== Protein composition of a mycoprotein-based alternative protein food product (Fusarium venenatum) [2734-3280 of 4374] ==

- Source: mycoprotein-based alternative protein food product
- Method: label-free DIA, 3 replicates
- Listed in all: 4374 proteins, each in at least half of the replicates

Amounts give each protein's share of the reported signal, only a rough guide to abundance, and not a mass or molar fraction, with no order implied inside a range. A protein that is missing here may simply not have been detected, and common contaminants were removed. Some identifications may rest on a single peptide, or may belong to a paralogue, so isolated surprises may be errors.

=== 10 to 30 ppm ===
id	name
A0A2L2SMN7	Zn(2)-C6 fungal-type domain-containing protein
A0A2L2SMQ4	Glyoxalase-like domain-containing protein
A0A2L2SMU2	ATP_transf domain-containing protein
A0A2L2SMZ0	Phosphoinositide phospholipase C
A0A2L2SN30	Saccharopine dehydrogenase NADP binding domain-containing protein
A0A2L2SN34	HMG box domain-containing protein
A0A2L2SN88	Uncharacterized protein
A0A2L2SNB7	Uncharacterized protein
A0A2L2SNE5	Mitochondrial inner membrane protease ATP23
A0A2L2SNI4	MYND-type zinc finger protein samB
A0A2L2SNJ7	Nudix hydrolase domain-containing protein
A0A2L2SNT7	Derlin
A0A2L2SNU1	AAA+ ATPase domain-containing protein
A0A2L2SP22	PX domain-containing protein
A0A2L2SPJ8	Thioredoxin domain-containing protein
A0A2L2SPK9	25S rRNA (Uridine(2843)-N(3))-methyltransferase
A0A2L2SPR1	C2H2-type domain-containing protein
A0A2L2SPW0	3',5'-cyclic-nucleotide phosphodiesterase
A0A2L2SPY8	FAD dependent oxidoreductase domain-containing protein
A0A2L2SPZ3	EF-hand domain-containing protein
A0A2L2SQ52	U3 snorna associated
A0A2L2SQ59	Bromo domain-containing protein
A0A2L2SQD1	Lysine-specific histone demethylase 1
A0A2L2SQE8	UBL3-like ubiquitin domain-containing protein
A0A2L2SQF9	ER membrane protein complex subunit 4
A0A2L2SQG9	Bromo domain-containing protein
A0A2L2SQI0	Trafficking protein particle complex subunit
A0A2L2SQI6	Peroxisomal ATPase PEX1
A0A2L2SQP9	Uncharacterized protein
A0A2L2SQS7	Non-structural maintenance of chromosomes element 1 homolog
A0A2L2SQT3	SAP domain-containing protein
A0A2L2SQY9	FAD-binding FR-type domain-containing protein
A0A2L2SR04	Nitrogen regulatory protein areA GATA-like domain-containing protein
A0A2L2SR31	Protein BNI4
A0A2L2SRD9	Dipeptidyl-peptidase III
A0A2L2SRE6	Uncharacterized protein
A0A2L2SRG8	Protein Zds1 C-terminal domain-containing protein
A0A2L2SRI9	Ilp is an apoptosis inhibitor
A0A2L2SRJ6	Myosin-crossreactive antigen
A0A2L2SRM4	RNA polymerase II transcription factor B subunit 3
A0A2L2SRU6	Terpene synthase
A0A2L2SS47	Glycoside hydrolase family 17
A0A2L2SSB4	Scavenger mRNA decapping enzyme
A0A2L2SSB6	RNA polymerase II subunit A C-terminal domain phosphatase
A0A2L2SSF5	Phytocyanin domain-containing protein
A0A2L2SSL1	Sas10 domain-containing protein
A0A2L2SSL3	Delta 8-(E)-sphingolipid desaturase
A0A2L2SSL5	S1-like domain-containing protein
A0A2L2SSN4	Gamma interferon inducible lysosomal thiol reductase
A0A2L2SSP5	Serine/threonine-protein phosphatase
A0A2L2SSR4	RNA helicase
A0A2L2SSU5	Sulfatase N-terminal domain-containing protein
A0A2L2SSU7	FAD/NAD(P)-binding domain-containing protein
A0A2L2SSV8	Calcium-transporting ATPase
A0A2L2ST04	General stress protein FMN-binding split barrel domain-containing protein
A0A2L2ST16	37S ribosomal protein Rsm22
A0A2L2ST67	Uncharacterized protein
A0A2L2ST73	Methyltransferase domain-containing protein
A0A2L2ST99	FAS1 domain-containing protein
A0A2L2STC5	Endonuclease/exonuclease/phosphatase domain-containing protein
A0A2L2STD2	Tr-type G domain-containing protein
A0A2L2STM2	MADS-box domain-containing protein
A0A2L2STP7	Aminopeptidase P N-terminal domain-containing protein
A0A2L2STW9	Ppx/GppA phosphatase domain-containing protein
A0A2L2SU27	Sister chromatid cohesion protein
A0A2L2SU60	Pal1 cell morphology protein
A0A2L2SU61	Cytochrome c oxidase assembly protein PET191
A0A2L2SU81	CMP/dCMP-type deaminase domain-containing protein
A0A2L2SU87	C2H2-type domain-containing protein
A0A2L2SUH2	Uncharacterized protein
A0A2L2SUI9	Pre-mRNA-splicing factor SLU7
A0A2L2SUJ8	Protein kinase domain-containing protein
A0A2L2SUK3	Heme haloperoxidase family profile domain-containing protein
A0A2L2SUL7	Zn(2)-C6 fungal-type domain-containing protein
A0A2L2SUP5	CMP/dCMP-type deaminase domain-containing protein
A0A2L2SUQ0	Vacuolar protein-sorting-associated protein 46
A0A2L2SUQ5	AAA+ ATPase domain-containing protein
A0A2L2SUV8	Protein kinase domain-containing protein
A0A2L2SV18	Uncharacterized protein
A0A2L2SV23	Small-subunit processome Utp12 domain-containing protein
A0A2L2SV65	Ubiquitin-like domain-containing protein
A0A2L2SV75	Ubiquitin-protein ligase E3A N-terminal zinc-binding domain-containing protein
A0A2L2SVB8	Uncharacterized protein
A0A2L2SVE3	BTB domain-containing protein
A0A2L2SVG0	Annexin
A0A2L2SVT1	Mitochondrial GTPase 1
A0A2L2SVT5	Bud22 domain-containing protein
A0A2L2SW10	Protein kinase domain-containing protein
A0A2L2SW16	EF-hand domain-containing protein
A0A2L2SW37	Uncharacterized protein
A0A2L2SW76	C2H2-type domain-containing protein
A0A2L2SWA3	Ubiquitin thioesterase OTU
A0A2L2SWA8	Sulfatase N-terminal domain-containing protein
A0A2L2SWB3	Phosphatidyl-N-methylethanolamine N-methyltransferase
A0A2L2SWJ1	C2H2-type domain-containing protein
A0A2L2SWQ7	Phosphoglycerate mutase
A0A2L2SWT3	AAA+ ATPase domain-containing protein
A0A2L2SX78	Nuclear distribution protein RO10
A0A2L2SXB2	Dynein light intermediate chain
A0A2L2SXC6	Fumarate reductase
A0A2L2SXE5	Peptidase A1 domain-containing protein
A0A2L2SXF7	Enoyl reductase (ER) domain-containing protein
A0A2L2SXJ2	Ribosomal RNA-processing protein 1
A0A2L2SXL8	ADP-ribosylglycohydrolase
A0A2L2SXR6	Phosducin thioredoxin-like domain-containing protein
A0A2L2SXR9	glutamate--tRNA ligase
A0A2L2SXW9	amidase
A0A2L2SY02	SCP domain-containing protein
A0A2L2SY46	Golgi apyrase
A0A2L2SY90	Increased recombination centers protein 6
A0A2L2SYB7	Amidase domain-containing protein
A0A2L2SYB8	2-Hacid_dh_C domain-containing protein
A0A2L2SYD5	Small EDRK-rich factor-like N-terminal domain-containing protein
A0A2L2SYF5	Probable alpha/beta-glucosidase agdC
A0A2L2SYK2	Protein OS-9 homolog
A0A2L2SYM4	UPF0052-domain-containing protein
A0A2L2SYR2	t-SNARE coiled-coil homology domain-containing protein
A0A2L2SYR4	ribonuclease Z
A0A2L2SYR8	Patatin-like phospholipase domain-containing protein
A0A2L2SYT7	N-acetyltransferase domain-containing protein
A0A2L2SZ87	PHD-type domain-containing protein
A0A2L2SZH4	Cell cycle control protein cwf14
A0A2L2SZX4	Homeobox domain-containing protein
A0A2L2SZY9	Signal peptidase complex catalytic subunit SEC11
A0A2L2SZZ0	C2H2-type domain-containing protein
A0A2L2T033	TPR_REGION domain-containing protein
A0A2L2T047	GTP-binding protein rho2
A0A2L2T081	SAM domain-containing protein
A0A2L2T0C3	Elongator complex protein 4
A0A2L2T0J5	GST N-terminal domain-containing protein
A0A2L2T0K1	Zn(2)-C6 fungal-type domain-containing protein
A0A2L2T0P5	GPN-loop GTPase 3
A0A2L2T0P6	Cytoplasmic dynein 1 intermediate chain 2
A0A2L2T0S0	Uncharacterized protein
A0A2L2T0T1	DMAP1-binding domain-containing protein
A0A2L2T0T2	BSD domain-containing protein
A0A2L2T0T4	RNA polymerase II holoenzyme cyclin-like subunit
A0A2L2T0V0	Peroxisomal membrane protein PEX14
A0A2L2T0Y1	Polyadenylation factor subunit 2
A0A2L2T107	SH3 domain-containing protein
A0A2L2T144	Protein AF-9 homolog
A0A2L2T153	Uncharacterized protein
A0A2L2T167	DUF7603 domain-containing protein
A0A2L2T191	DNA-directed RNA polymerase III subunit RPC3
A0A2L2T1B4	ABC transporter domain-containing protein
A0A2L2T1B9	Ricin B-type lectin domain-containing protein
A0A2L2T1J3	Bromo domain-containing protein
A0A2L2T1N1	Malic enzyme
A0A2L2T1Q7	AP-2 complex subunit alpha
A0A2L2T1S1	WD_REPEATS_REGION domain-containing protein
A0A2L2T216	Peptidase S54 rhomboid domain-containing protein
A0A2L2T240	DUF2470 domain-containing protein
A0A2L2T262	WW domain-containing protein
A0A2L2T2A0	Golgi SNAP receptor complex member 1
A0A2L2T2K3	Pre-rRNA-processing protein IPI3
A0A2L2T2S0	Ribosomal protein S14
A0A2L2T2V9	Ubiquitin carboxyl-terminal hydrolase
A0A2L2T328	Peptidase S54 rhomboid domain-containing protein
A0A2L2T333	Cytidyltransferase-like domain-containing protein
A0A2L2T334	proline--tRNA ligase
A0A2L2T341	C2H2-type domain-containing protein
A0A2L2T366	DNA mismatch repair protein MSH5
A0A2L2T372	LisH domain-containing protein
A0A2L2T376	Mitochondrial glycine transporter
A0A2L2T3C8	Mid2 domain-containing protein
A0A2L2T3E2	2,4-dienoyl-CoA reductase [(3E)-enoyl-CoA-producing]
A0A2L2T3G0	alpha-1,2-Mannosidase
A0A2L2T3K9	DNA replication complex GINS protein SLD5
A0A2L2T3M0	Cell differentiation protein rcd1
A0A2L2T3M2	Uncharacterized protein
A0A2L2T429	Transcription initiation factor TFIID subunit 4
A0A2L2T474	Lysophospholipase
A0A2L2T4C1	LSM domain-containing protein
A0A2L2T4C2	BZIP domain-containing protein
A0A2L2T4G6	Pre-mRNA-splicing factor cwf19
A0A2L2T4H6	DUF4149 domain-containing protein
A0A2L2T4L4	Phospholipid-transporting ATPase
A0A2L2T4L7	PSP1 C-terminal domain-containing protein
A0A2L2T4N5	LYR motif-containing protein 2
A0A2L2T4V2	DUF6314 domain-containing protein
A0A2L2T4X5	Transmembrane 9 superfamily member
A0A2L2T4Z1	Uncharacterized protein
A0A2L2T4Z9	Bromo domain-containing protein
A0A2L2T537	Methyltransferase domain-containing protein
A0A2L2T538	Uncharacterized protein
A0A2L2T549	Zn(2)-C6 fungal-type domain-containing protein
A0A2L2T551	Protein kinase domain-containing protein
A0A2L2T582	DRBM domain-containing protein
A0A2L2T5A6	High-temperature-induced dauer-formation protein
A0A2L2T5D0	Cyclin-D1-binding protein 1-like N-terminal domain-containing protein
A0A2L2T5D8	3-ketosteroid reductase
A0A2L2T5E3	Rick_17kDa_Anti domain-containing protein
A0A2L2T5F3	Phosphatidic acid phosphatase type 2/haloperoxidase domain-containing protein
A0A2L2T5L8	TATA element modulatory factor 1 TATA binding domain-containing protein
A0A2L2T5P3	Chromatin structure-remodeling complex protein rsc7
A0A2L2T5S6	DNA polymerase
A0A2L2T5V2	NADH:flavin oxidoreductase/NADH oxidase N-terminal domain-containing protein
A0A2L2T5X8	Protoporphyrinogen oxidase
A0A2L2T5Y1	RRM domain-containing protein
A0A2L2T5Y2	EKC/KEOPS complex subunit GON7
A0A2L2T5Y4	Peptidyl-prolyl cis-trans isomerase
A0A2L2T5Z9	Arrestin C-terminal-like domain-containing protein
A0A2L2T688	U-box domain-containing protein
A0A2L2T6E3	RNase H type-1 domain-containing protein
A0A2L2T6F3	Uncharacterized protein
A0A2L2T6H2	Putative lipoate-protein ligase A
A0A2L2T6H4	tRNA(Phe) 7-[(3-amino-3-carboxypropyl)-4-demethylwyosine(37)-N(4)]-methyltransferase
A0A2L2T6K8	Alpha/beta hydrolase fold-3 domain-containing protein
A0A2L2T6L1	Kinesin motor domain-containing protein
A0A2L2T6P8	Pre-rRNA-processing protein
A0A2L2T6S1	Methyltransferase domain-containing protein
A0A2L2T6U4	C2 NT-type domain-containing protein
A0A2L2T6Z1	FAD-dependent oxidoreductase 2 FAD binding domain-containing protein
A0A2L2T6Z7	lipoyl(octanoyl) transferase
A0A2L2T761	Peptidase M14 carboxypeptidase A domain-containing protein
A0A2L2T798	GPI ethanolamine phosphate transferase 1
A0A2L2T7D5	Uncharacterized protein
A0A2L2T7E0	DNA polymerase epsilon subunit B
A0A2L2T7E2	Levodione reductase
A0A2L2T7J7	alpha-1,2-Mannosidase
A0A2L2T7L8	Phosphatidylinositol transfer protein SFH5
A0A2L2T7M4	Sec39 domain-containing protein
A0A2L2T7P0	NADPH:adrenodoxin oxidoreductase, mitochondrial
A0A2L2T7V7	Uncharacterized protein
A0A2L2T7V9	Metallo-beta-lactamase domain-containing protein
A0A2L2T7W0	SWR1-complex protein 4
A0A2L2T7W2	Vacuolar protein sorting-associated protein 28
A0A2L2T7W3	Chromo domain-containing protein
A0A2L2T7Y6	Acyl-CoA thioesterase II domain-containing protein
A0A2L2T813	Lethal giant larvae (Lgl)-like C-terminal domain-containing protein
A0A2L2T821	OTU domain-containing protein
A0A2L2T8C1	Ubiquitin-like modifier-activating enzyme ATG7
A0A2L2T8E1	Enoyl reductase (ER) domain-containing protein
A0A2L2T8F2	Nuclear architecture-related protein 1
A0A2L2T8H5	D-isomer specific 2-hydroxyacid dehydrogenase NAD-binding domain-containing protein
A0A2L2T8L1	Essential protein Yae1 N-terminal domain-containing protein
A0A2L2T8X2	Zinc finger PHD-type domain-containing protein
A0A2L2T951	Zinc finger C2HC5-type domain-containing protein
A0A2L2T969	uridine/cytidine kinase
A0A2L2T987	Hemerythrin-like domain-containing protein
A0A2L2T9C4	Growth hormone-inducible transmembrane protein
A0A2L2T9C8	Thioredoxin domain-containing protein
A0A2L2T9P9	GIT Spa2 homology (SHD) domain-containing protein
A0A2L2T9R7	J domain-containing protein
A0A2L2TA27	Uncharacterized protein
A0A2L2TA48	GATA-type domain-containing protein
A0A2L2TA91	AP complex mu/sigma subunit domain-containing protein
A0A2L2TAC0	SET domain-containing protein
A0A2L2TAC7	ABC1 atypical kinase-like domain-containing protein
A0A2L2TAD2	Uncharacterized protein
A0A2L2TAE0	1-phosphatidylinositol 4-kinase
A0A2L2TAF0	(2E,6E)-farnesyl diphosphate synthase
A0A2L2TAF1	Glutaredoxin domain-containing protein
A0A2L2TAN1	RNA 2-O ribose methyltransferase substrate binding domain-containing protein
A0A2L2TB42	ER-derived vesicles protein ERV14
A0A2L2TB94	Uncharacterized protein
A0A2L2TBF3	FCP1 homology domain-containing protein
A0A2L2TBH9	Palmitoyl-protein thioesterase 1
A0A2L2TBK2	Kinase
A0A2L2TBK3	PPM-type phosphatase domain-containing protein
A0A2L2TBR0	Pre-mRNA polyadenylation factor Fip1 domain-containing protein
A0A2L2TBR1	Phosphoadenosine phosphosulphate reductase domain-containing protein
A0A2L2TBT2	Uncharacterized protein
A0A2L2TBW2	Peroxin-3
A0A2L2TBZ0	Transcription factor tau 55 kDa subunit
A0A2L2TC54	Micro-fibrillar-associated protein 1 C-terminal domain-containing protein
A0A2L2TC70	SMB domain-containing protein
A0A2L2TC81	BHLH domain-containing protein
A0A2L2TCA8	DUF1760-domain-containing protein
A0A2L2TCB6	DJ-1/PfpI domain-containing protein
A0A2L2TCE6	PI3K/PI4K domain-containing protein
A0A2L2TCI1	SCD domain-containing protein
A0A2L2TCL7	Carbohydrate kinase PfkB domain-containing protein
A0A2L2TCM9	Extracellular membrane protein CFEM domain-containing protein
A0A2L2TCQ0	Nudix hydrolase domain-containing protein
A0A2L2TCR6	Poly(A) polymerase
A0A2L2TCS7	Helicase C-terminal domain-containing protein
A0A2L2TCY0	Peptidyl-prolyl cis-trans isomerase
A0A2L2TD17	Phospholipid/glycerol acyltransferase domain-containing protein
A0A2L2TD71	Rab-GAP TBC domain-containing protein
A0A2L2TDA4	Protein transport protein SEC22
A0A2L2TDB4	GBD/FH3 domain-containing protein
A0A2L2TDB5	Protein kinase domain-containing protein
A0A2L2TDG3	UDENN domain-containing protein
A0A2L2TDH7	Stress-response A/B barrel domain-containing protein
A0A2L2TDI7	AMP-binding domain-containing protein
A0A2L2TDJ5	C3H1-type domain-containing protein
A0A2L2TDK2	Altered inheritance of mitochondria protein 32
A0A2L2TDM6	Ubiquitin interaction domain-containing protein
A0A2L2TDN6	Uncharacterized protein
A0A2L2TE02	F-box domain-containing protein
A0A2L2TEE4	Proteophosphoglycan 5
A0A2L2TEM5	N-acetyltransferase domain-containing protein
A0A2L2TEM9	polynucleotide adenylyltransferase
A0A2L2TEN5	N-acetyltransferase domain-containing protein
A0A2L2TEQ1	Vacuolar protein sorting-associated protein 45
A0A2L2TES3	UBA domain-containing protein
A0A2L2TEX5	pH-response regulator protein palC
A0A2L2TEX7	Beta-catenin-like protein 1 N-terminal domain-containing protein
A0A2L2TEZ0	Mannan polymerase complexes MNN9 subunit
A0A2L2TF24	WD_REPEATS_REGION domain-containing protein
A0A2L2TF35	Glutamyl-tRNA(Gln) amidotransferase subunit B, mitochondrial
A0A2L2TF66	ADP-ribosylation factor-like protein 1
A0A2L2TF89	Peptidyl-prolyl cis-trans isomerase-like 2
A0A2L2TF93	Mitochondrial chaperone BCS1
A0A2L2TFB0	Apple domain-containing protein
A0A2L2TFD7	Pep3/Vps18/deep orange domain-containing protein
A0A2L2TFE6	ATP-dependent RNA helicase
A0A2L2TFF3	Mediator of RNA polymerase II transcription subunit 21
A0A2L2TFG2	Pathogenesis-related protein NtPRp27
A0A2L2TFG8	Protein HIR
A0A2L2TFJ3	Mediator complex subunit 9
A0A2L2TFM3	RING-type E3 ubiquitin transferase
A0A2L2TFN3	Major facilitator superfamily transporter
A0A2L2TFN9	60S ribosomal protein L29
A0A2L2TFQ4	TFIIB-type domain-containing protein
A0A2L2TFR6	Uncharacterized protein
A0A2L2TFS2	Vacuolar protein sorting/targeting protein 10
A0A2L2TFT3	DUF1989 domain-containing protein
A0A2L2TFY2	N-acetyltransferase domain-containing protein
A0A2L2TG27	U3 small nucleolar RNA-associated protein 25
A0A2L2TG78	WW domain-containing protein
A0A2L2TG92	threonine--tRNA ligase
A0A2L2TGB7	4-hydroxybenzoate polyprenyltransferase, mitochondrial
A0A2L2TGC4	Aminotransferase class I/classII domain-containing protein
A0A2L2TGE9	ATP-dependent RNA helicase
A0A2L2TGG1	Amidohydrolase-related domain-containing protein
A0A2L2TGJ0	EF-hand domain-containing protein
A0A2L2TGK1	SUI1 domain-containing protein
A0A2L2TGN2	DNA-directed RNA polymerase III subunit RPC9
A0A2L2TGN4	Glucose-methanol-choline oxidoreductase N-terminal domain-containing protein
A0A2L2TGP6	Ribosome quality control complex subunit 1
A0A2L2TGQ4	GDP-Man:Man(3)GlcNAc(2)-PP-Dol alpha-1,2-mannosyltransferase
A0A2L2TGQ5	Protein-serine/threonine kinase
A0A2L2TGT8	tRNA(His) guanylyltransferase
A0A2L2TGU6	ATP-dependent RNA helicase
A0A2L2TGV4	[RNA-polymerase]-subunit kinase
A0A2L2TGW6	AP-3 complex subunit delta
A0A2L2TGX3	N-acetyltransferase B complex non catalytic subunit
A0A2L2TH33	N-acetyltransferase domain-containing protein
A0A2L2TH34	CBM-cenC domain-containing protein
A0A2L2TH39	Mur_ligase_M domain-containing protein
A0A2L2TH44	Enoyl-CoA hydratase
A0A2L2THB1	GTP-binding protein RHO3
A0A2L2THE5	ATP phosphoribosyltransferase
A0A2L2THG0	Methyltransferase domain-containing protein
A0A2L2THG4	Chromatin modification-related protein EAF3
A0A2L2THH6	HRDC domain-containing protein
A0A2L2THX2	NEDD8-activating enzyme E1 catalytic subunit
A0A2L2TI27	Beta-hexosaminidase
A0A2L2TI29	Formate dehydrogenase
A0A2L2TI33	Cytosolic Fe-S cluster assembly factor CFD1
A0A2L2TI64	BZIP domain-containing protein
A0A2L2TI96	Sad1-interacting factor 1
A0A2L2TIE7	ADP-ribose 1''-phosphate phosphatase
A0A2L2TII6	NmrA-like domain-containing protein
A0A2L2TIP7	Transcription initiation factor IIF subunit alpha
A0A2L2TIT2	Methyl transferase
A0A2L2TJ12	Major facilitator superfamily (MFS) profile domain-containing protein
A0A2L2TJ29	Protein kinase domain-containing protein
A0A2L2TJ65	Sphingosine-1-phosphate lyase
A0A2L2TJ75	Nudix hydrolase domain-containing protein
A0A2L2TJ95	Nudix hydrolase domain-containing protein
A0A2L2TJ96	t-SNARE coiled-coil homology domain-containing protein
A0A2L2TJA3	Uncharacterized protein
A0A2L2TJA7	Cleavage and polyadenylation specificity factor subunit 2
A0A2L2TJF2	Clr2 domain-containing protein
A0A2L2TJP3	UNC-45/Cro1/She4 central domain-containing protein
A0A2L2TK07	ER membrane protein SH3
A0A2L2TK09	mRNA cap guanine-N7 methyltransferase
A0A2L2TK33	TRAPP II complex TRAPPC10 C-terminal domain-containing protein
A0A2L2TK36	Methyltransferase type 11 domain-containing protein
A0A2L2TK60	Protein frg1
A0A2L2TK80	CBM-cenC domain-containing protein
A0A2L2TKB5	DNA-directed RNA polymerase subunit
A0A2L2TKT8	Insecticide toxin TcdB middle/N-terminal domain-containing protein
A0A2L2TKU6	Annexin
A0A2L2TKV2	Protein DML1
A0A2L2TKW0	Cytochrome c oxidase assembly protein COX15
A0A2L2TL22	N-acetyltransferase domain-containing protein
A0A2L2TL89	DNA damage-binding protein 1
A0A2L2TL98	PH domain-containing protein
A0A2L2TLB3	Elongator complex protein 5
A0A2L2TLR9	Uncharacterized protein
A0A2L2TLX4	DNA polymerase V
A0A2L2TM11	CVNH domain-containing protein
A0A2L2TM49	Uncharacterized protein
A0A2L2TM86	isoleucine--tRNA ligase
A0A2L2TMF1	DUF3844 domain-containing protein
A0A2L2TML5	Uncharacterized protein
A0A2L2TMP7	Tubulin gamma chain
A0A2L2TMQ1	V-type proton ATPase proteolipid subunit
A0A2L2TMQ8	Iron-sulfur protein IND1
A0A2L2TMR2	Microsomal epoxide hydrolase
A0A2L2TMT8	PhoD-like phosphatase metallophosphatase domain-containing protein
A0A2L2TMV5	Zn(2)-C6 fungal-type domain-containing protein
A0A2L2TMX3	Apple domain-containing protein
A0A2L2TMX6	FAD dependent oxidoreductase domain-containing protein
A0A2L2TMX8	Uncharacterized protein
A0A2L2TMX9	STAS domain-containing protein
A0A2L2TN28	Protein kinase domain-containing protein
A0A2L2TN43	WD_REPEATS_REGION domain-containing protein
A0A2L2TN61	Transcriptional coactivator p15 (PC4) C-terminal domain-containing protein
A0A2L2TND8	DNA mismatch repair proteins mutS family domain-containing protein
A0A2L2TNH6	5'-deoxynucleotidase
A0A2L2TNX6	RRM domain-containing protein
A0A2L2TNY0	Probable acetate kinase
A0A2L2TNY2	Fe2OG dioxygenase domain-containing protein
A0A2L2TNY8	Minichromosome loss protein Mcl1 middle region domain-containing protein
A0A2L2TNZ7	Uncharacterized protein
A0A2L2TP03	Uncharacterized protein
A0A2L2TP35	Chromatin modification-related protein
A0A2L2TP61	NADP-dependent oxidoreductase domain-containing protein
A0A2L2TP70	NADP-dependent oxidoreductase domain-containing protein
A0A2L2TP92	Uncharacterized protein
A0A2L2TPB1	Aconitate hydratase, mitochondrial
A0A2L2TPH3	Glucose 1-dehydrogenase
A0A2L2TPR9	ADF-H domain-containing protein
A0A2L2TPT7	Ste12 interacting protein
A0A2L2TQ86	Nuclear pore complex protein Nup85
A0A2L2TQB7	CBM-cenC domain-containing protein
A0A2L2TQI0	Thioredoxin domain-containing protein
A0A2L2TQW8	Ubiquitin-like protease family profile domain-containing protein
A0A2L2TR02	Dimethylaniline monooxygenase (N-oxide forming)
A0A2L2TR38	Dephospho-CoA kinase
A0A2L2TR51	Apple domain-containing protein
A0A2L2TRC4	CWF21 domain-containing protein
A0A2L2TRD8	Nucleoporin NUP192
A0A2L2TRM2	Alpha N-terminal protein methyltransferase 1
A0A2L2TRU5	Nuclear condensin complex subunit 3 C-terminal domain-containing protein
A0A2L2TRW8	Apple domain-containing protein
A0A2L2TS38	ABC transporter
A0A2L2TS52	Selenoprotein O
A0A2L2TS66	Phosphoglycerate mutase-like protein
A0A2L2TS78	Pirin domain-containing protein
A0A2L2TSA4	UBC core domain-containing protein
A0A2L2TSD8	SEC7 domain-containing protein
A0A2L2TSF8	MSC domain-containing protein
A0A2L2TSN1	MHD domain-containing protein
A0A2L2TSX7	2-Hacid_dh_C domain-containing protein
A0A2L2TSY4	Hsp70 protein
A0A2L2TT20	DNA-directed RNA polymerase subunit
A0A2L2TT68	Protein PBN1
A0A2L2TT72	Importin N-terminal domain-containing protein
A0A2L2TTB0	Splicing factor Cactin
A0A2L2TTD1	Intimal thickness related receptor IRP domain-containing protein
A0A2L2TTD9	Phosphoribulokinase/uridine kinase domain-containing protein
A0A2L2TTE1	Kinesin motor domain-containing protein
A0A2L2TTK3	Mitochondrial carrier
A0A2L2TTM8	HSF-type DNA-binding domain-containing protein
A0A2L2TTQ2	Glutamyl-tRNA amidotransferase complex subunit Gta3 domain-containing protein
A0A2L2TTT8	Vacuolar protein sorting-associated protein 51 homolog
A0A2L2TTV5	C2H2-type domain-containing protein
A0A2L2TTV6	Dihydrolipoamide acetyltransferase component of pyruvate dehydrogenase complex
A0A2L2TTV8	Tr-type G domain-containing protein
A0A2L2TTW1	Cytochrome b5 heme-binding domain-containing protein
A0A2L2TTW5	Grh/CP2 DB domain-containing protein
A0A2L2TU61	FAR1 domain-containing protein
A0A2L2TU67	Putative glutathione-dependent formaldehyde-activating enzyme
A0A2L2TU94	Myb-like domain-containing protein
A0A2L2TUC1	Amine oxidase domain-containing protein
A0A2L2TUD6	Mago-bind domain-containing protein
A0A2L2TUH4	Cyclin N-terminal domain-containing protein
A0A2L2TUJ7	ELYS-like domain-containing protein
A0A2L2TUK2	PhoD-like phosphatase domain-containing protein
A0A2L2TUN0	Methyltransferase type 11 domain-containing protein
A0A2L2TUN3	Palmitoyltransferase
A0A2L2TUN9	Dopa 4,5-dioxygenase
A0A2L2TUP0	Uncharacterized protein
A0A2L2TUZ4	Pre-mRNA processing factor 4 (PRP4)-like domain-containing protein
A0A2L2TV75	VPS9 domain-containing protein
A0A2L2TV76	Glutamine amidotransferase type-2 domain-containing protein
A0A2L2TVD1	DUF3074 domain-containing protein
A0A2L2TVG6	Tom37 domain-containing protein
A0A2L2TVL5	4-hydroxy-2-oxoglutarate aldolase, mitochondrial
A0A2L2TVX1	RING-type domain-containing protein
A0A2L2TVZ0	PAS domain-containing protein
A0A2L2TW31	Uncharacterized protein
A0A2L2TWA6	Amino-acid transporter arg-13
A0A2L2TWF6	Late endosomal/lysosomal adaptor and MAPK and MTOR activator 1
A0A2L2TWG5	G-patch domain-containing protein
A0A2L2TWM5	AN1-type domain-containing protein
A0A2L2TX02	NAD(P)-bd_dom domain-containing protein
A0A2L2TX04	Velvet domain-containing protein
A0A2L2TX10	Uncharacterized protein
A0A2L2TX31	EF-hand domain-containing protein
A0A2L2TX63	Gmp synthase
A0A2L2TX85	Plus3 domain-containing protein
A0A2L2TXA9	PCI domain-containing protein
A0A2L2TXB2	Gti1/Pac2 family protein
A0A2L2TXN6	Uncharacterized protein
A0A2L2TXP9	UPF0020 domain-containing protein
A0A2L2TXQ3	DNA-directed RNA polymerase subunit
A0A2L2TXY1	Nucleoporin NUP133
A0A2L2TXZ7	Uncharacterized protein
A0A2L2TY38	GTP-binding protein ypt2
A0A2L2TY42	Nitronate monooxygenase domain-containing protein
A0A2L2TY81	HD/PDEase domain-containing protein
A0A2L2TY93	Uncharacterized protein
A0A2L2TYC7	Thioesterase domain-containing protein
A0A2L2TYH3	Proteasome activator subunit 4
A0A2L2TYI9	Uncharacterized protein
A0A2L2TYJ3	HOOK_N domain-containing protein
A0A2L2TYM9	PIPK domain-containing protein
A0A2L2TYN6	Histone H1
A0A2L2TYN9	HTH APSES-type domain-containing protein
A0A2L2TYX5	CVNH domain-containing protein
A0A2L2TYY4	37S ribosomal protein mrp10, mitochondrial
A0A2L2TZ60	Uncharacterized protein
A0A2L2TZC4	Pseudouridine synthase RsuA/RluA-like domain-containing protein
A0A2L2TZE9	Translation factor GUF1, mitochondrial
A0A2L2TZW2	Putative gamma-glutamylcyclotransferase
A0A2L2U051	DUF1711 domain-containing protein
A0A2L2U098	Ureidoglycolate hydrolase
A0A2L2U0B7	Complex I intermediate-associated protein 84, mitochondrial
A0A2L2U0G1	Ketoreductase domain-containing protein
A0A2L2U0I5	4-aminobutyrate aminotransferase
A0A2L2U0L4	DUF3824 domain-containing protein
A0A2L2U0T7	DUF829 domain-containing protein
A0A2L2U0U0	Tyrosine-protein phosphatase domain-containing protein
A0A2L2U0Y0	Pre-mRNA-splicing factor
A0A2L2U272	ubiquitinyl hydrolase 1
A0A2L2U2D0	N-acetyltransferase domain-containing protein
A0A2L2U2I5	Deacetylase sirtuin-type domain-containing protein
A0A2L2U2Y0	AAA_16 domain-containing protein
A0A2L2U2Z3	Pseudouridine synthase I TruA alpha/beta domain-containing protein
A0A2L2U304	Nudix hydrolase domain-containing protein
A0A2L2U345	Ceramide very long chain fatty acid hydroxylase
A0A2L2U355	Amino acid transporter transmembrane domain-containing protein
A0A2L2U358	Cnn_1N domain-containing protein
A0A2L2U377	Mob1/phocein
A0A2L2U3C6	DUF396-domain-containing protein
A0A2L2U3D0	Uncharacterized protein
A0A2L2U3L9	Protein farnesyltransferase/geranylgeranyltransferase type-1 subunit alpha
A0A2L2U3U3	C-CAP/cofactor C-like domain-containing protein
A0A2L2U3V4	ARID domain-containing protein
A0A2L2U435	TOG domain-containing protein
A0A2L2U4E4	Importin N-terminal domain-containing protein
A0AA95GEH2	C80 family cysteine peptidase
AAH1	Adenine deaminase
BNA5	Kynureninase
COQ4	Ubiquinone biosynthesis protein COQ4, mitochondrial
COQ7	5-demethoxyubiquinone hydroxylase, mitochondrial
K5YUS5	Ribonuclease VapC
LSM5	U6 snRNA-associated Sm-like protein LSm5
MED11	Mediator of RNA polymerase II transcription subunit 11
TSR3	18S rRNA aminocarboxypropyltransferase